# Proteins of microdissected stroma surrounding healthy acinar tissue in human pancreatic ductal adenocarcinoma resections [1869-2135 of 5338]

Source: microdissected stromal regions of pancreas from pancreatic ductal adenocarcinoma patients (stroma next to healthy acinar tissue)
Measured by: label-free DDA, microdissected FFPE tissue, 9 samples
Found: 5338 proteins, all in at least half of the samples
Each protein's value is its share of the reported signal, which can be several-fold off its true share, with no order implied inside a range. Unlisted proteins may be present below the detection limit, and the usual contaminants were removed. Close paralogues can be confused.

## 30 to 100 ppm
ABHD16A Phosphatidylserine lipase ABHD16A
ACACA Acetyl-CoA carboxylase 1
ACIN1 Apoptotic chromatin condensation inducer in the nucleus
AHSA1 Activator of 90 kDa heat shock protein ATPase homolog 1
AKT1 RAC-alpha serine/threonine-protein kinase
ALDH16A1 Aldehyde dehydrogenase family 16 member A1
ALOX5AP Arachidonate 5-lipoxygenase-activating protein
AMY2B Alpha-amylase 2B
ANXA10 Annexin A10
APOA2 Apolipoprotein A-II
ARL3 ADP-ribosylation factor-like protein 3
ARRDC1 Arrestin domain-containing protein 1
CASP1 Caspase-1
CBR3 Carbonyl reductase [NADPH] 3
CCAR1 Cell division cycle and apoptosis regulator protein 1
CCDC80 Coiled-coil domain-containing protein 80
CD5L CD5 antigen-like
CD63 CD63 antigen
CHID1 Chitinase domain-containing protein 1
CHLSN Protein cholesin
CIAPIN1 Anamorsin
CLIP1 CAP-Gly domain-containing linker protein 1
COMP Cartilage oligomeric matrix protein
COX7A2 Cytochrome c oxidase subunit 7A2, mitochondrial
CPS1 Carbamoyl-phosphate synthase [ammonia], mitochondrial
CRK Adapter molecule crk
CRKL Crk-like protein
CSK Tyrosine-protein kinase CSK
CST3 Cystatin-C
CTHRC1 Collagen triple helix repeat-containing protein 1
CYC1 Cytochrome c1, heme protein, mitochondrial
DBT Lipoamide acyltransferase component of branched-chain alpha-keto acid dehydrogenase complex, mitochondrial
DCPS m7GpppX diphosphatase
DDX6 Probable ATP-dependent RNA helicase DDX6
DEK Protein DEK
DKC1 H/ACA ribonucleoprotein complex subunit DKC1
DNAJC13 DnaJ homolog subfamily C member 13
EFL1 Elongation factor-like GTPase 1
EIF4B Eukaryotic translation initiation factor 4B
EML3 Echinoderm microtubule-associated protein-like 3
ENTPD1 Ectonucleoside triphosphate diphosphohydrolase 1
EPS15 Epidermal growth factor receptor substrate 15
EWSR1 RNA-binding protein EWS
F9 Coagulation factor IX
FABP4 Fatty acid-binding protein, adipocyte
FAH Fumarylacetoacetase
FAHD2A Oxaloacetate tautomerase FAHD2A, mitochondrial
FBL rRNA 2'-O-methyltransferase fibrillarin
FHL3 Four and a half LIM domains protein 3
FMN1 Formin-1
GALNT4 Polypeptide N-acetylgalactosaminyltransferase 4
GATB Glutamyl-tRNA(Gln) amidotransferase subunit B, mitochondrial
GMPPA Mannose-1-phosphate guanylyltransferase regulatory subunit alpha
GNAI3 Guanine nucleotide-binding protein G(i) subunit alpha-3
GNAQ Guanine nucleotide-binding protein G(q) subunit alpha
GRIPAP1 GRIP1-associated protein 1
GSTM1 Glutathione S-transferase Mu 1
HECTD1 E3 ubiquitin-protein ligase HECTD1
HERC4 Probable E3 ubiquitin-protein ligase HERC4
HNRNPA0 Heterogeneous nuclear ribonucleoprotein A0
HNRNPH1 Heterogeneous nuclear ribonucleoprotein H
HS1BP3 HCLS1-binding protein 3
HSD17B2 17-beta-hydroxysteroid dehydrogenase type 2
HTATSF1 17S U2 SnRNP complex component HTATSF1
IDE Insulin-degrading enzyme
IGF2R Cation-independent mannose-6-phosphate receptor
IGLV1-47 Immunoglobulin lambda variable 1-47
ITGAM Integrin alpha-M
ITPA Inosine triphosphate pyrophosphatase
KLK1 Kallikrein-1
KRAS GTPase KRas
LARP1 La-related protein 1
LDLRAP1 Low density lipoprotein receptor adapter protein 1
LIN7C Protein lin-7 homolog C
LMOD1 Leiomodin-1
LYN Tyrosine-protein kinase Lyn
MCCC1 Methylcrotonoyl-CoA carboxylase subunit alpha, mitochondrial
MFGE8 Lactadherin
MMUT Methylmalonyl-CoA mutase, mitochondrial
MXRA8 Matrix remodeling-associated protein 8
MYADM Myeloid-associated differentiation marker
MYO9B Unconventional myosin-IXb
NCEH1 Neutral cholesterol ester hydrolase 1
NDRG2 Protein NDRG2
NDUFB10 NADH dehydrogenase [ubiquinone] 1 beta subcomplex subunit 10
NQO2 Ribosyldihydronicotinamide dehydrogenase [quinone]
NUDT5 ADP-sugar pyrophosphatase
NUP37 Nucleoporin Nup37
NUTF2 Nuclear transport factor 2
OCRL Inositol polyphosphate 5-phosphatase OCRL
OSBP Oxysterol-binding protein 1
PBLD Phenazine biosynthesis-like domain-containing protein
PCNA Proliferating cell nuclear antigen
PGAM5 Serine/threonine-protein phosphatase PGAM5, mitochondrial
PLA2G1B Phospholipase A2
PLGRKT Plasminogen receptor (KT)
PLOD3 Multifunctional procollagen lysine hydroxylase and glycosyltransferase LH3
PNN Pinin
PON1 Serum paraoxonase/arylesterase 1
POTEKP Putative beta-actin-like protein 3
PPP1R13L RelA-associated inhibitor
PRKAA1 5'-AMP-activated protein kinase catalytic subunit alpha-1
PRKRA Interferon-inducible double-stranded RNA-dependent protein kinase activator A
PYCARD Apoptosis-associated speck-like protein containing a CARD
PZP Pregnancy zone protein
QNG1 Queuosine 5'-phosphate N-glycosylase/hydrolase
RANBP1 Ran-specific GTPase-activating protein
RAP2B Ras-related protein Rap-2b
RAVER1 Ribonucleoprotein PTB-binding 1
RBM12 RNA-binding protein 12
RCC1 Regulator of chromosome condensation
RPL28 Large ribosomal subunit protein eL28
RSL1D1 Ribosomal L1 domain-containing protein 1
S100A10 Protein S100-A10
SARG Specifically androgen-regulated gene protein
SARNP SAP domain-containing ribonucleoprotein
SELENOH Selenoprotein H
SGCD Delta-sarcoglycan
SKIC3 Superkiller complex protein 3
SLC25A6 ADP/ATP translocase 3
SLC3A2 Amino acid transporter heavy chain SLC3A2
SLC4A4 Electrogenic sodium bicarbonate cotransporter 1
SNTB1 Beta-1-syntrophin
SNX27 Sorting nexin-27
SORD Sorbitol dehydrogenase
SP100 Nuclear autoantigen Sp-100
SRM Spermidine synthase
SRP14 Signal recognition particle 14 kDa protein
STAB1 Stabilin-1
STAT5B Signal transducer and activator of transcription 5B
STK24 Serine/threonine-protein kinase 24
STMN1 Stathmin
STX4 Syntaxin-4
STXBP3 Syntaxin-binding protein 3
SUPT5H Transcription elongation factor SPT5
SURF4 Surfeit locus protein 4
TARS2 Threonine--tRNA ligase, mitochondrial
TCIRG1 V-type proton ATPase 116 kDa subunit a 3
TFAM Transcription factor A, mitochondrial
TIPRL TIP41-like protein
TMBIM6 Bax inhibitor 1
TMEM205 Transmembrane protein 205
TOP1 DNA topoisomerase 1
TTC38 Tetratricopeptide repeat protein 38
U2AF2 Splicing factor U2AF 65 kDa subunit
UBE2L3 Ubiquitin-conjugating enzyme E2 L3
UBTF Nucleolar transcription factor 1
VAMP2 Vesicle-associated membrane protein 2
VPS18 Vacuolar protein sorting-associated protein 18 homolog
VPS4B Vacuolar protein sorting-associated protein 4B
XPOT Exportin-T
XRN2 5'-3' exoribonuclease 2
YKT6 Synaptobrevin homolog YKT6

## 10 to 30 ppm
ACSF2 Medium-chain acyl-CoA ligase ACSF2, mitochondrial
ADAM10 Disintegrin and metalloproteinase domain-containing protein 10
ADSL Adenylosuccinate lyase
AIMP2 Aminoacyl tRNA synthase complex-interacting multifunctional protein 2
ANGPTL2 Angiopoietin-related protein 2
ARFIP1 Arfaptin-1
ARHGEF1 Rho guanine nucleotide exchange factor 1
ATG7 Ubiquitin-like modifier-activating enzyme ATG7
ATP5MG ATP synthase F(0) complex subunit g, mitochondrial
ATP5PD ATP synthase peripheral stalk subunit d, mitochondrial
ATP6V1C1 V-type proton ATPase subunit C 1
ATP6V1H V-type proton ATPase subunit H
AZU1 Azurocidin
BAG6 Large proline-rich protein BAG6
BCAM Basal cell adhesion molecule
BPNT1 3'(2'),5'-bisphosphate nucleotidase 1
BSG Basigin
CAPN5 Calpain-5
CAV1 Caveolin-1
CCDC22 Coiled-coil domain-containing protein 22
CD109 CD109 antigen
CD55 Complement decay-accelerating factor
CD81 CD81 antigen
CDS2 Phosphatidate cytidylyltransferase 2
CDV3 Protein CDV3 homolog
CFTR Cystic fibrosis transmembrane conductance regulator
CHDH Choline dehydrogenase, mitochondrial
CHMP4B Charged multivesicular body protein 4b
COMMD10 COMM domain-containing protein 10
CPA4 Carboxypeptidase A4
CRABP2 Cellular retinoic acid-binding protein 2
CSNK2A2 Casein kinase II subunit alpha'
CTSE Cathepsin E
CUL5 Cullin-5
CZIB CXXC motif containing zinc binding protein
DDX42 ATP-dependent RNA helicase DDX42
DHCR7 7-dehydrocholesterol reductase
DHX30 ATP-dependent RNA helicase DHX30
DOCK7 Dedicator of cytokinesis protein 7
DPP4 Dipeptidyl peptidase 4
EEFSEC Selenocysteine-specific elongation factor
EIF3K Eukaryotic translation initiation factor 3 subunit K
EIF5B Eukaryotic translation initiation factor 5B
ENDOD1 Endonuclease domain-containing 1 protein
ENO2 Gamma-enolase
EPB41 Protein 4.1
EXOC3 Exocyst complex component 3
FAM107B Protein FAM107B
FAM3C Protein FAM3C
FBLIM1 Filamin-binding LIM protein 1
FDXR NADPH:adrenodoxin oxidoreductase, mitochondrial
GAPVD1 GTPase-activating protein and VPS9 domain-containing protein 1
GDA Guanine deaminase
GGH Gamma-glutamyl hydrolase
GRSF1 G-rich sequence factor 1
H3-3A Histone H3.3
HBG1 Hemoglobin subunit gamma-1
HPRT1 Hypoxanthine-guanine phosphoribosyltransferase
IAH1 Isoamyl acetate-hydrolyzing esterase 1 homolog
IMPA1 Inositol monophosphatase 1
ISOC1 Isochorismatase domain-containing protein 1
KLC4 Kinesin light chain 4
LGALS9 Galectin-9
LNPEP Leucyl-cystinyl aminopeptidase
LSP1 Lymphocyte-specific protein 1
MCM2 DNA replication licensing factor MCM2
MCTS1 Malignant T-cell-amplified sequence 1
ME1 NADP-dependent malic enzyme
MIA3 Transport and Golgi organization protein 1 homolog
MOB1B MOB kinase activator 1B
MRPS34 Small ribosomal subunit protein mS34
NAXE NAD(P)H-hydrate epimerase
NBN Nibrin
NFKB1 Nuclear factor NF-kappa-B p105 subunit
NHERF1 Na(+)/H(+) exchange regulatory cofactor NHE-RF1
NHSL3 NHS-like protein 3
NUP133 Nuclear pore complex protein Nup133
NUP155 Nuclear pore complex protein Nup155
PCNP PEST proteolytic signal-containing nuclear protein
PDLIM2 PDZ and LIM domain protein 2
PEF1 Peflin
PFKM ATP-dependent 6-phosphofructokinase, muscle type
PITPNB Phosphatidylinositol transfer protein beta isoform
PLEKHO2 Pleckstrin homology domain-containing family O member 2
PNPT1 Polyribonucleotide nucleotidyltransferase 1, mitochondrial
PROS1 Vitamin K-dependent protein S
PSMD4 26S proteasome non-ATPase regulatory subunit 4
PTCD3 Small ribosomal subunit protein mS39
RALA Ras-related protein Ral-A
RBM25 RNA-binding protein 25
RBM3 RNA-binding protein 3
SCPEP1 Retinoid-inducible serine carboxypeptidase
SCRIB Protein scribble homolog
SEC16A Protein transport protein Sec16A
SF3A3 Splicing factor 3A subunit 3
SH3BGRL3 SH3 domain-binding glutamic acid-rich-like protein 3
SLC25A4 ADP/ATP translocase 1
SLFN5 Schlafen family member 5
SNRPA U1 small nuclear ribonucleoprotein A
SPG21 Maspardin
SPTLC1 Serine palmitoyltransferase 1
SRP54 Signal recognition particle subunit SRP54
SRSF5 Serine/arginine-rich splicing factor 5
SSRP1 FACT complex subunit SSRP1
STEAP4 Metalloreductase STEAP4
TARDBP TAR DNA-binding protein 43
THSD4 Thrombospondin type-1 domain-containing protein 4
TSG101 Tumor susceptibility gene 101 protein
TXLNA Alpha-taxilin
UBA7 Ubiquitin-like modifier-activating enzyme 7
UBE2M NEDD8-conjugating enzyme Ubc12
UCHL3 Ubiquitin carboxyl-terminal hydrolase isozyme L3
UQCRH Cytochrome b-c1 complex subunit 6, mitochondrial
USE1 Vesicle transport protein USE1